## Peroxisomal membrane protein PEX16 (PEX16), Gallus gallus [A0A8V0ZNB2]

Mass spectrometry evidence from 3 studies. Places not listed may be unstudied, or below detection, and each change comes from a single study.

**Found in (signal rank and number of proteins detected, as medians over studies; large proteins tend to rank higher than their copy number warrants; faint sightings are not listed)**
* liver — #3200 of 5300 (1 study)
* bursa of Fabricius (Gallus gallus with Reticuloendotheliosis virus) — #3400 of 5600 (1 study)
* brain — #4300 of 6300 (1 study)